== Proteins from human A375 melanoma lysate captured by a RUNX1 Ser276 peptide ==

RUNX1 is a transcription factor whose serine 276 is a known phosphorylation site; A375 melanoma cells carry a variant that replaces this serine with leucine. A biotinylated 17-residue synthetic peptide spanning the reference serine 276 sequence was bound to streptavidin beads and incubated with lysate from drug-sensitive A375 cells, and the captured proteins were compared with those bound by beads alone.

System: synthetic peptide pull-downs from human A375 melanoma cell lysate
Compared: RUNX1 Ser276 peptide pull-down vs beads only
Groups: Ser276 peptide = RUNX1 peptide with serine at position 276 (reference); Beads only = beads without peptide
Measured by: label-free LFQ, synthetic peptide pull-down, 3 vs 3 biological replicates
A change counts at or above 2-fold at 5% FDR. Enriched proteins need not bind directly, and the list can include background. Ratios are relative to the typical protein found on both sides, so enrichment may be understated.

Of 1180 proteins tested, 15 were enriched.

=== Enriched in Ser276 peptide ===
Gene	Name	Fold	Consistent replicates
QARS1	Glutamine--tRNA ligase	5.1-fold	3/3
MYO1D	Unconventional myosin-Id	4.8-fold	2/2
CALU	Calumenin	2.9-fold	3/3
CAD	Multifunctional protein CAD	2.7-fold	3/3
PPFIBP1	Liprin-beta-1	2.7-fold	3/3
SLC7A5	Large neutral amino acids transporter small subunit 1	2.5-fold	3/3
ARF4	ADP-ribosylation factor 4	2.4-fold	3/3
MARS1	Methionine--tRNA ligase, cytoplasmic	2.2-fold	3/3
RARS1	Arginine--tRNA ligase, cytoplasmic	2.1-fold	3/3
CYB5R3	NADH-cytochrome b5 reductase 3	2-fold	3/3

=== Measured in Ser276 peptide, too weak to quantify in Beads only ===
Gene name	Protein name	Replicates detected
CEP55	Centrosomal protein of 55 kDa	3/3
SPANXB1	Sperm protein associated with the nucleus on the X chromosome B1	3/3
RNH1	Ribonuclease inhibitor	3/3
CARM1	Histone-arginine methyltransferase CARM1	3/3
IPO4	Importin-4	3/3

Several enriched proteins are cytoplasmic aminoacyl-tRNA synthetases (QARS1, MARS1, RARS1) together with the pyrimidine-synthesis enzyme CAD. QARS1 and CAD are also captured by the leucine variant peptide, so they may reflect general peptide binding rather than a sequence-specific interaction. The arginine methyltransferase CARM1 and importin-4 were detected only with the peptide. Short immobilized peptides often capture abundant proteins non-specifically, so individual hits need independent confirmation.